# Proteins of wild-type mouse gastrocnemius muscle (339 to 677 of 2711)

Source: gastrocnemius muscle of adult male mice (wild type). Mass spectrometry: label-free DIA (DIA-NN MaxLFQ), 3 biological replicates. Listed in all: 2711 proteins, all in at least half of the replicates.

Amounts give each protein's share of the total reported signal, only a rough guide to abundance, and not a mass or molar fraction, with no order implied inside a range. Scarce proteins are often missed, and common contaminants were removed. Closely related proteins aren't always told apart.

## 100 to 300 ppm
- Acads – Short-chain specific acyl-CoA dehydrogenase, mitochondrial [Q07417]
- Acot2 – Acyl-coenzyme A thioesterase 2, mitochondrial [Q9QYR9]
- Acsl6 – Long-chain-fatty-acid--CoA ligase 6 [Q91WC3]
- Actbl2 – Beta-actin-like protein 2 [Q8BFZ3]
- Actn1 – Alpha-actinin-1 [Q7TPR4]
- Adipoq – Adiponectin [Q60994]
- Ahcy – Adenosylhomocysteinase [P50247]
- Aifm1 – Apoptosis-inducing factor 1, mitochondrial [Q9Z0X1]
- Ank1 – Ankyrin-1 [Q02357]
- Anxa11 – Annexin A11 [P97384]
- Anxa2 – Annexin A2 [P07356]
- Anxa7 – Annexin A7 [Q07076]
- Ap1b1/Ap2b1 – AP-1 complex subunit beta-1 [O35643]
- Ap2a2 – AP-2 complex subunit alpha-2 [P17427]
- Aspn – Asporin [Q99MQ4]
- Atic – Bifunctional purine biosynthesis protein ATIC [Q9CWJ9]
- Atp1b1 – Sodium/potassium-transporting ATPase subunit beta-1 [P14094]
- Atp4a/Atp1a2/Atp1a1 – Potassium-transporting ATPase alpha chain 1 [Q64436]
- Bcat2 – Branched-chain-amino-acid aminotransferase, mitochondrial [O35855]
- Bgn – Biglycan [P28653]
- Blvra – Biliverdin reductase A [Q9CY64]
- Bpgm – Bisphosphoglycerate mutase [P15327]
- Calr – Calreticulin [P14211]
- Camk2a – Calcium/calmodulin-dependent protein kinase type II subunit alpha [P11798]
- Cand2 – Cullin-associated NEDD8-dissociated protein 2 [Q6ZQ73]
- Carnmt1 – Carnosine N-methyltransferase [Q80UY1]
- Cav1 – Caveolin-1 [P49817]
- Cavin4 – Caveolae-associated protein 4 [A2AMM0]
- Cfl2 – Cofilin-2 [P45591]
- Clybl – Citramalyl-CoA lyase, mitochondrial [Q8R4N0]
- Col15a1 – Collagen alpha-1(XV) chain [O35206]
- Col6a2 – Collagen alpha-2(VI) chain [Q02788]
- Coq8a – Atypical kinase COQ8A, mitochondrial [Q60936]
- Crat – Carnitine O-acetyltransferase [P47934]
- Crot – Peroxisomal carnitine O-octanoyltransferase [Q9DC50]
- Dhdh – Trans-1,2-dihydrobenzene-1,2-diol dehydrogenase [Q9DBB8]
- Dnaja2 – DnaJ homolog subfamily A member 2 [Q9QYJ0]
- Eci1 – Enoyl-CoA delta isomerase 1, mitochondrial [P42125]
- Eef1g – Elongation factor 1-gamma [Q9D8N0]
- Ehd2 – EH domain-containing protein 2 [Q8BH64]
- Eif4a2 – Eukaryotic initiation factor 4A-II [P10630]
- Epm2a – Laforin [Q9WUA5]
- Eprs1 – Bifunctional glutamate/proline--tRNA ligase [Q8CGC7]
- Flna – Filamin-A [Q8BTM8]
- Fn1 – Fibronectin [P11276]
- Glud1 – Glutamate dehydrogenase 1, mitochondrial [P26443]
- Gpx4 – Phospholipid hydroperoxide glutathione peroxidase GPX4 [O70325]
- Gstm2 – Glutathione S-transferase Mu 2 [P15626]
- Gstm5 – Glutathione S-transferase Mu 5 [P48774]
- Hsd17b10 – 3-hydroxyacyl-CoA dehydrogenase type-2 [O08756]
- Hspb2 – Heat shock protein beta-2 [Q99PR8]
- Hspb8 – Heat shock protein beta-8 [Q9JK92]
- Hspg2 – Basement membrane-specific heparan sulfate proteoglycan core protein [Q05793]
- Ighg1 – Ig gamma-1 chain C region secreted form [P01868]
- Ighg2b – Immunoglobulin heavy constant gamma 2B [P01867]
- Igkc – Immunoglobulin kappa constant [P01837]
- Jph1 – Junctophilin-1 [Q9ET80]
- Jsrp1 – Junctional sarcoplasmic reticulum protein 1 [Q3MI48]
- Klhl31 – Kelch-like protein 31 [Q8BWA5]
- Klhl40 – Kelch-like protein 40 [Q9D783]
- Kng1 – Kininogen-1 [O08677]
- Lama2 – Laminin subunit alpha-2 [Q60675]
- Lamc1 – Laminin subunit gamma-1 [P02468]
- Lmna – Prelamin-A/C [P48678]
- Lonp1 – Lon protease homolog, mitochondrial [Q8CGK3]
- Lrba – Lipopolysaccharide-responsive and beige-like anchor protein [Q9ESE1]
- Map4 – Microtubule-associated protein 4 [P27546]
- Mbp – Myelin basic protein [P04370]
- Mcpt4 – Mast cell protease 4 [P21812]
- Me3 – NADP-dependent malic enzyme, mitochondrial [Q8BMF3]
- Mpi – Mannose-6-phosphate isomerase [Q924M7]
- Mtch2 – Mitochondrial carrier homolog 2 [Q791V5]
- Mthfd1 – C-1-tetrahydrofolate synthase, cytoplasmic [Q922D8]
- Mtnd5 – NADH-ubiquinone oxidoreductase chain 5 [P03921]
- Myh3 – Myosin-3 [P13541]
- Myoz2 – Myozenin-2 [Q9JJW5]
- Mypn – Myopalladin [Q5DTJ9]
- Ndufa2 – NADH dehydrogenase [ubiquinone] 1 alpha subcomplex subunit 2 [Q9CQ75]
- Ndufa8 – NADH dehydrogenase [ubiquinone] 1 alpha subcomplex subunit 8 [Q9DCJ5]
- Ndufb3 – NADH dehydrogenase [ubiquinone] 1 beta subcomplex subunit 3 [Q9CQZ6]
- Ndufb5 – NADH dehydrogenase [ubiquinone] 1 beta subcomplex subunit 5, mitochondrial [Q9CQH3]
- Ndufb6 – NADH dehydrogenase [ubiquinone] 1 beta subcomplex subunit 6 [Q3UIU2]
- Ndufb9 – NADH dehydrogenase [ubiquinone] 1 beta subcomplex subunit 9 [Q9CQJ8]
- Ndufs6 – NADH dehydrogenase [ubiquinone] iron-sulfur protein 6, mitochondrial [P52503]
- Ndufs8 – NADH dehydrogenase [ubiquinone] iron-sulfur protein 8, mitochondrial [Q8K3J1]
- Nqo1 – NAD(P)H dehydrogenase [quinone] 1 [Q64669]
- Pacsin3 – Protein kinase C and casein kinase II substrate protein 3 [Q99JB8]
- Palld – Palladin [Q9ET54]
- Pbxip1 – Pre-B-cell leukemia transcription factor-interacting protein 1 [Q3TVI8]
- Pc – Pyruvate carboxylase, mitochondrial [Q05920]
- Pcbp1 – Poly(rC)-binding protein 1 [P60335]
- Pcca – Propionyl-CoA carboxylase alpha chain, mitochondrial [Q91ZA3]
- Pdk2 – [Pyruvate dehydrogenase (acetyl-transferring)] kinase isozyme 2, mitochondrial [Q9JK42]
- Plin4 – Perilipin-4 [O88492]
- Ppp1cb – Serine/threonine-protein phosphatase PP1-beta catalytic subunit [P62141]
- Prelp – Prolargin [Q9JK53]
- Prkaa2 – 5'-AMP-activated protein kinase catalytic subunit alpha-2 [Q8BRK8]
- Prkar2a – cAMP-dependent protein kinase type II-alpha regulatory subunit [P12367]
- Prx – Periaxin [O55103]
- Psma1 – Proteasome subunit alpha type-1 [Q9R1P4]
- Psma3 – Proteasome subunit alpha type-3 [O70435]
- Psma7 – Proteasome subunit alpha type-7 [Q9Z2U0]
- Pzp – Pregnancy zone protein [Q61838]
- Qdpr – Dihydropteridine reductase [Q8BVI4]
- Rab7a – Ras-related protein Rab-7a [P51150]
- Rack1 – Small ribosomal subunit protein RACK1 [P68040]
- Rap1a/Rap1b – Ras-related protein Rap-1A [P62835]
- Rhoc/Rhoa – Rho-related GTP-binding protein RhoC [Q62159]
- Rnh1 – Ribonuclease inhibitor [Q91VI7]
- Rpl12 – Large ribosomal subunit protein uL11 [P35979]
- Rpl14 – Large ribosomal subunit protein eL14 [Q9CR57]
- Rpl24 – Large ribosomal subunit protein eL24 [Q8BP67]
- Rpl7a – Large ribosomal subunit protein eL8 [P12970]
- Rps11 – Small ribosomal subunit protein uS17 [P62281]
- Rps15a – Small ribosomal subunit protein uS8 [P62245]
- Rps2 – Small ribosomal subunit protein uS5 [P25444]
- Rps3 – Small ribosomal subunit protein uS3 [P62908]
- Rps4x – Small ribosomal subunit protein eS4 [P62702]
- Rps6ka3 – Ribosomal protein S6 kinase alpha-3 [P18654]
- Rps8 – Small ribosomal subunit protein eS8 [P62242]
- Rps9 – Small ribosomal subunit protein uS4 [Q6ZWN5]
- Rpsa – Small ribosomal subunit protein uS2 [P14206]
- Sar1b – Small COPII coat GTPase SAR1B [Q9CQC9]
- Selenbp1 – Methanethiol oxidase [P17563]
- Serpina3k – Serine protease inhibitor A3K [P07759]
- Sgca – Alpha-sarcoglycan [P82350]
- Slc25a20 – Mitochondrial carnitine/acylcarnitine carrier protein [Q9Z2Z6]
- Snta1 – Alpha-1-syntrophin [Q61234]
- Speg – Striated muscle-specific serine/threonine-protein kinase [Q62407]
- Strn3 – Striatin-3 [Q9ERG2]
- Synpo – Synaptopodin [Q8CC35]
- Tnni1 – Troponin I, slow skeletal muscle [Q9WUZ5]
- Tpt1 – Translationally-controlled tumor protein [P63028]
- Ttr – Transthyretin [P07309]
- Tubb5 – Tubulin beta-5 chain [P99024]
- Ube2l3 – Ubiquitin-conjugating enzyme E2 L3 [P68037]
- Unc45b – Protein unc-45 homolog B [Q8CGY6]
- Uqcrh – Cytochrome b-c1 complex subunit 6, mitochondrial [P99028]
- Vapa – Vesicle-associated membrane protein-associated protein A [Q9WV55]
- Vapb – Vesicle-associated membrane protein-associated protein B [Q9QY76]
- Wdr1 – WD repeat-containing protein 1 [O88342]

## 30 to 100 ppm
- Acad10 – Acyl-CoA dehydrogenase family member 10 [Q8K370]
- Acadsb – Short/branched chain specific acyl-CoA dehydrogenase, mitochondrial [Q9DBL1]
- Akr1b7/Akr1b8 – Aldo-keto reductase family 1 member B7 [P21300]
- Amd2/Amd1 – S-adenosylmethionine decarboxylase proenzyme 2 [D3Z6H8]
- Apeh – Acylamino-acid-releasing enzyme [Q8R146]
- Arf3/Arf1 – ADP-ribosylation factor 3 [P61205]
- Atp5pf – ATP synthase peripheral stalk subunit F6, mitochondrial [P97450]
- Bag3 – BAG family molecular chaperone regulator 3 [Q9JLV1]
- Bdh1 – D-beta-hydroxybutyrate dehydrogenase, mitochondrial [Q80XN0]
- Blmh – Bleomycin hydrolase [Q8R016]
- C3 – Complement C3 [P01027]
- Cacnb3/Cacnb1 – Voltage-dependent L-type calcium channel subunit beta-3 [P54285]
- Camk2d – Calcium/calmodulin-dependent protein kinase type II subunit delta [Q6PHZ2]
- Cap2 – Adenylyl cyclase-associated protein 2 [Q9CYT6]
- Capn1 – Calpain-1 catalytic subunit [O35350]
- Casq2 – Calsequestrin-2 [O09161]
- Cavin2 – Caveolae-associated protein 2 [Q63918]
- Cbr1 – Carbonyl reductase [NADPH] 1 [P48758]
- Cct4 – T-complex protein 1 subunit delta [P80315]
- Cct6a – T-complex protein 1 subunit zeta [P80317]
- Cdc42 – Cell division control protein 42 homolog [P60766]
- Ces1c – Carboxylesterase 1C [P23953]
- Chchd6 – MICOS complex subunit Mic25 [Q91VN4]
- Cltc – Clathrin heavy chain 1 [Q68FD5]
- Cmya5 – Cardiomyopathy-associated protein 5 [Q70KF4]
- Col12a1 – Collagen alpha-1(XII) chain [Q60847]
- Col6a6 – Collagen alpha-6(VI) chain [Q8C6K9]
- Cox7b – Cytochrome c oxidase subunit 7B, mitochondrial [P56393]
- Cse1l – Exportin-2 [Q9ERK4]
- Cul5 – Cullin-5 [Q9D5V5]
- Cyb5r1 – NADH-cytochrome b5 reductase 1 [Q9DB73]
- Dars1 – Aspartate--tRNA ligase, cytoplasmic [Q922B2]
- Ddb1 – DNA damage-binding protein 1 [Q3U1J4]
- Ddost – Dolichyl-diphosphooligosaccharide--protein glycosyltransferase 48 kDa subunit [O54734]
- Ddt – D-dopachrome decarboxylase [O35215]
- Ddx19a – ATP-dependent RNA helicase DDX19A [Q61655]
- Dmd – Dystrophin [P11531]
- Dnm1l – Dynamin-1-like protein [Q8K1M6]
- Dpt – Dermatopontin [Q9QZZ6]
- Dynll2 – Dynein light chain 2, cytoplasmic [Q9D0M5]
- Eef1b – Elongation factor 1-beta [O70251]
- Eif4g1 – Eukaryotic translation initiation factor 4 gamma 1 [Q6NZJ6]
- Elob – Elongin-B [P62869]
- Emc1 – ER membrane protein complex subunit 1 [Q8C7X2]
- Eml1 – Echinoderm microtubule-associated protein-like 1 [Q05BC3]
- Epb41l2 – Band 4.1-like protein 2 [O70318]
- Ephx2 – Bifunctional epoxide hydrolase 2 [P34914]
- Fbn1 – Fibrillin-1 [Q61554]
- Fbp2 – Fructose-1,6-bisphosphatase isozyme 2 [P70695]
- Fech – Ferrochelatase, mitochondrial [P22315]
- Fitm1 – Fat storage-inducing transmembrane protein 1 [Q91V79]
- Fkbp3 – Peptidyl-prolyl cis-trans isomerase FKBP3 [Q62446]
- Gars1 – Glycine--tRNA ligase [Q9CZD3]
- Gdi2 – Rab GDP dissociation inhibitor beta [Q61598]
- Glrx3 – Glutaredoxin-3 [Q9CQM9]
- Gmpr – GMP reductase 1 [Q9DCZ1]
- Gnb2 – Guanine nucleotide-binding protein G(I)/G(S)/G(T) subunit beta-2 [P62880]
- Gpx3 – Glutathione peroxidase 3 [P46412]
- Gsn – Gelsolin [P13020]
- Gsr – Glutathione reductase, mitochondrial [P47791]
- Hagh – Hydroxyacylglutathione hydrolase, mitochondrial [Q99KB8]
- Hibadh – 3-hydroxyisobutyrate dehydrogenase, mitochondrial [Q99L13]
- Hibch – 3-hydroxyisobutyryl-CoA hydrolase, mitochondrial [Q8QZS1]
- Hint2 – Adenosine 5'-monophosphoramidase HINT2 [Q9D0S9]
- Hnrnpa2b1 – Heterogeneous nuclear ribonucleoproteins A2/B1 [O88569]
- Hnrnpk – Heterogeneous nuclear ribonucleoprotein K [P61979]
- Hsd17b8 – (3R)-3-hydroxyacyl-CoA dehydrogenase [P50171]
- Hspa4 – Heat shock 70 kDa protein 4 [Q61316]
- Hspb7 – Heat shock protein beta-7 [P35385]
- Impa1 – Inositol monophosphatase 1 [O55023]
- Lamb2 – Laminin subunit beta-2 [Q61292]
- Lancl1 – Glutathione S-transferase LANCL1 [O89112]
- Lmcd1 – LIM and cysteine-rich domains protein 1 [Q8VEE1]
- Lmnb1 – Lamin-B1 [P14733]
- Lrpprc – Leucine-rich PPR motif-containing protein, mitochondrial [Q6PB66]
- Lrrc20 – Leucine-rich repeat-containing protein 20 [Q8CI70]
- Lta4h – Leukotriene A-4 hydrolase [P24527]
- Macroh2a1 – Core histone macro-H2A.1 [Q9QZQ8]
- Map2k1/Map2k2 – Dual specificity mitogen-activated protein kinase kinase 1 [P31938]
- Map2k6 – Dual specificity mitogen-activated protein kinase kinase 6 [P70236]
- Mapk12 – Mitogen-activated protein kinase 12 [O08911]
- Mcts1 – Malignant T-cell-amplified sequence 1 [Q9DB27]
- Mdp1 – Magnesium-dependent phosphatase 1 [Q9D967]
- Mettl26 – Methyltransferase-like 26 [Q9DCS2]
- Mpc2 – Mitochondrial pyruvate carrier 2 [Q9D023]
- Mpst – 3-mercaptopyruvate sulfurtransferase [Q99J99]
- Myom3 – Myomesin-3 [A2ABU4]
- Ndufa11 – NADH dehydrogenase [ubiquinone] 1 alpha subcomplex subunit 11 [Q9D8B4]
- Ndufa6 – NADH dehydrogenase [ubiquinone] 1 alpha subcomplex subunit 6 [Q9CQZ5]
- Ndufb4 – NADH dehydrogenase [ubiquinone] 1 beta subcomplex subunit 4 [Q9CQC7]
- Ndufs5 – NADH dehydrogenase [ubiquinone] iron-sulfur protein 5 [Q99LY9]
- Nefl – Neurofilament light polypeptide [P08551]
- Nid1 – Nidogen-1 [P10493]
- Nit2 – Omega-amidase NIT2 [Q9JHW2]
- Npepps – Puromycin-sensitive aminopeptidase [Q11011]
- Oat – Ornithine aminotransferase, mitochondrial [P29758]
- Ola1 – Obg-like ATPase 1 [Q9CZ30]
- Oxsr1 – Serine/threonine-protein kinase OSR1 [Q6P9R2]
- Paics – Bifunctional phosphoribosylaminoimidazole carboxylase/phosphoribosylaminoimidazole succinocarboxamide synthetase [Q9DCL9]
- Pcbp2 – Poly(rC)-binding protein 2 [Q61990]
- Pccb – Propionyl-CoA carboxylase beta chain, mitochondrial [Q99MN9]
- Pdia3 – Protein disulfide-isomerase A3 [P27773]
- Pdp1 – [Pyruvate dehydrogenase [acetyl-transferring]]-phosphatase 1, mitochondrial [Q3UV70]
- Pdpr – Pyruvate dehydrogenase phosphatase regulatory subunit, mitochondrial [Q7TSQ8]
- Pgls – 6-phosphogluconolactonase [Q9CQ60]
- Plekhf1 – Pleckstrin homology domain-containing family F member 1 [Q3TB82]
- Ppa1 – Inorganic pyrophosphatase [Q9D819]
- Ppm1b – Protein phosphatase 1B [P36993]
- Ppp1r3a – Protein phosphatase 1 regulatory subunit 3A [Q99MR9]
- Ppp2cb/Ppp2ca – Serine/threonine-protein phosphatase 2A catalytic subunit beta isoform [P62715]
- Ppp2r2a – Serine/threonine-protein phosphatase 2A 55 kDa regulatory subunit B alpha isoform [Q6P1F6]
- Prep – Prolyl endopeptidase [Q9QUR6]
- Psma4 – Proteasome subunit alpha type-4 [Q9R1P0]
- Psma6 – Proteasome subunit alpha type-6 [Q9QUM9]
- Psmb1 – Proteasome subunit beta type-1 [O09061]
- Psmb3 – Proteasome subunit beta type-3 [Q9R1P1]
- Psmb6 – Proteasome subunit beta type-6 [Q60692]
- Psmb7 – Proteasome subunit beta type-7 [P70195]
- Psmc1 – 26S proteasome regulatory subunit 4 [P62192]
- Psmc2 – 26S proteasome regulatory subunit 7 [P46471]
- Psmc3 – 26S proteasome regulatory subunit 6A [O88685]
- Psmc5 – 26S proteasome regulatory subunit 8 [P62196]
- Psmc6 – 26S proteasome regulatory subunit 10B [P62334]
- Psmd11 – 26S proteasome non-ATPase regulatory subunit 11 [Q8BG32]
- Psmd13 – 26S proteasome non-ATPase regulatory subunit 13 [Q9WVJ2]
- Psmd7 – 26S proteasome non-ATPase regulatory subunit 7 [P26516]
- Ptgr2 – Prostaglandin reductase 2 [Q8VDQ1]
- Rab2a – Ras-related protein Rab-2A [P53994]
- Rab5c/Rab5b/Rab5a – Ras-related protein Rab-5C [P35278]
- Rabggta – Geranylgeranyl transferase type-2 subunit alpha [Q9JHK4]
- Rac1 – Ras-related C3 botulinum toxin substrate 1 [P63001]
- Rad23b – UV excision repair protein RAD23 homolog B [P54728]
- Rdx – Radixin [P26043]
- Rhoa – Transforming protein RhoA [Q9QUI0]
- Rpl10a – Large ribosomal subunit protein uL1 [P53026]
- Rpl11 – Large ribosomal subunit protein uL5 [Q9CXW4]
- Rpl13 – Large ribosomal subunit protein eL13 [P47963]
- Rpl13a – Large ribosomal subunit protein uL13 [P19253]
- Rpl15 – Large ribosomal subunit protein eL15 [Q9CZM2]
- Rpl17 – Large ribosomal subunit protein uL22 [Q9CPR4]
- Rpl18 – Large ribosomal subunit protein eL18 [P35980]
- Rpl19 – Large ribosomal subunit protein eL19 [P84099]
- Rpl22 – Large ribosomal subunit protein eL22 [P67984]
- Rpl23 – Large ribosomal subunit protein uL14 [P62830]
- Rpl26 – Large ribosomal subunit protein uL24 [P61255]
- Rpl27 – Large ribosomal subunit protein eL27 [P61358]
- Rpl28 – Large ribosomal subunit protein eL28 [P41105]
- Rpl31 – Large ribosomal subunit protein eL31 [P62900]
- Rpl36a – Large ribosomal subunit protein eL42 [P83882]
- Rpl5 – Large ribosomal subunit protein uL18 [P47962]
- Rpl7 – Large ribosomal subunit protein uL30 [P14148]
- Rpl8 – Large ribosomal subunit protein uL2 [P62918]
- Rplp0 – Large ribosomal subunit protein uL10 [P14869]
- Rpn1 – Dolichyl-diphosphooligosaccharide--protein glycosyltransferase subunit 1 [Q91YQ5]
- Rps12 – Small ribosomal subunit protein eS12 [P63323]
- Rps13 – Small ribosomal subunit protein uS15 [P62301]
- Rps14 – Small ribosomal subunit protein uS11 [P62264]
- Rps18 – Small ribosomal subunit protein uS13 [P62270]
- Rps19 – Small ribosomal subunit protein eS19 [Q9CZX8]
- Rps23 – Small ribosomal subunit protein uS12 [P62267]
- Rps25 – Small ribosomal subunit protein eS25 [P62852]
- Rps27/Rps27l – Small ribosomal subunit protein eS27 [Q6ZWU9]
- Rps3a – Small ribosomal subunit protein eS1 [P97351]
- Rps5 – Small ribosomal subunit protein uS7 [P97461]
- Rps7 – Small ribosomal subunit protein eS7 [P62082]
- Rtn4 – Reticulon-4 [Q99P72]
- S100a6 – Protein S100-A6 [P14069]
- Sbk2 – Serine/threonine-protein kinase SBK2 [P0C5K1]
- Scrn3 – Secernin-3 [Q3TMH2]
- Sdf2 – Stromal cell-derived factor 2 [Q9DCT5]
- Serbp1 – SERPINE1 mRNA-binding protein 1 [Q9CY58]
- Serpina1a/Serpina1c – Alpha-1-antitrypsin 1-1 [P07758]
- Serpinc1 – Antithrombin-III [P32261]
- Sgcd – Delta-sarcoglycan [P82347]
- Slc25a5 – ADP/ATP translocase 2 [P51881]
- Smim20 – Small integral membrane protein 20 [D3Z7Q2]
- Sms – Spermine synthase [P97355]
- St13 – Hsc70-interacting protein [Q99L47]
- Stip1 – Stress-induced-phosphoprotein 1 [Q60864]
- Stt3b – Dolichyl-diphosphooligosaccharide--protein glycosyltransferase subunit STT3B [Q3TDQ1]
- Surf4 – Surfeit locus protein 4 [Q64310]
- Taldo1 – Transaldolase [Q93092]
- Tcap – Telethonin [O70548]
- Tgm2 – Protein-glutamine gamma-glutamyltransferase 2 [P21981]
- Tkt – Transketolase [P40142]
- Tln2 – Talin-2 [Q71LX4]
- Tmem38a – Trimeric intracellular cation channel type A [Q3TMP8]
- Tmem65 – Transmembrane protein 65 [Q4VAE3]
- Tmod1 – Tropomodulin-1 [P49813]
- Txnl1 – Thioredoxin-like protein 1 [Q8CDN6]
- Txnrd1 – Thioredoxin reductase 1, cytoplasmic [Q9JMH6]
- Uba2 – SUMO-activating enzyme subunit 2 [Q9Z1F9]
- Ube2m – NEDD8-conjugating enzyme Ubc12 [P61082]
- Ubxn1 – UBX domain-containing protein 1 [Q922Y1]
- Usp14 – Ubiquitin carboxyl-terminal hydrolase 14 [Q9JMA1]
- Usp5 – Ubiquitin carboxyl-terminal hydrolase 5 [P56399]
- Yars1 – Tyrosine--tRNA ligase, cytoplasmic [Q91WQ3]
- Ybx3 – Y-box-binding protein 3 [Q9JKB3]